Title: Transmembrane protein 53 (Tmem53), Mus musculus [Q9D0Z3]

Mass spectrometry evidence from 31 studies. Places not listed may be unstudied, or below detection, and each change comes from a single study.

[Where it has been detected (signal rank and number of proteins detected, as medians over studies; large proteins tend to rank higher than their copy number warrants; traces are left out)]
• sperm — no. 2600 of 4700 (2 studies, 2300 to 2900)
• cardiomyocytes — no. 3000 of 5500 (1 study)
• adipose tissue — no. 3400 of 6500 (1 study)
• liver — no. 3900 of 7200 (17 studies, middle half 3700 to 4900)
• heart — no. 3600 of 6000 (3 studies, 3100 to 3600)
• brown adipose tissue — no. 4400 of 7000 (2 studies, 4200 to 4600)
• testis — no. 5400 of 9500 (2 studies, 3700 to 7100)
• embryonic fibroblasts — no. 5300 of 8800 (1 study)
• kidney — no. 5600 of 8200 (2 studies, 3900 to 7300)
• subcutaneous adipose tissue — no. 5800 of 8700 (1 study)
• visceral adipose tissue — no. 6100 of 8700 (1 study)

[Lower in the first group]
• obese vs lean mice, ultracentrifugation-isolated AdEVs — adipocyte-derived extracellular vesicles from epididymal white adipose tissue of male C57BL/6J mice, isolated by ultracentrifugation — 2.1x (n=4)
• wild-type C. rodentium-attached cells (6 dpi) vs uninfected — EpCAM+ colonic epithelial cells sorted from distal colon of C57BL/6 mice — 1.6x (n=3)
• CRM12 C. rodentium-attached cells (6 dpi) vs uninfected — EpCAM+ colonic epithelial cells sorted from distal colon of C57BL/6 mice — 1.4x (n=3)
• high-fat diet vs normal chow diet — liver of mice — 1.5x (n=8)
• Mov10l1 conditional knockout vs littermate control — testes of adult mice — quantified only in Control (n=5)